## Pseudomonas aeruginosa truA tRNA pseudouridine synthase A

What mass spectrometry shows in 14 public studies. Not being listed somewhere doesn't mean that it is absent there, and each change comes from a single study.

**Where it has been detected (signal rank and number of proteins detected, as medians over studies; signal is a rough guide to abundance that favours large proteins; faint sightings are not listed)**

• cultured cells (Pseudomonas aeruginosa with Pseudomonas phage WCHPA-P1)	rank 1100 of 3400 (1 study)
• cultured cells (Pseudomonas aeruginosa with Pseudomonas phage phiKZ)	rank 1300 of 3000 (2 studies, 930 to 1600)
• cultured cells	rank 1400 of 2900 (12 studies, middle half 970 to 1600)
• intracellular in epithelial cells (Pseudomonas aeruginosa with Homo sapiens)	rank 2900 of 4200 (1 study)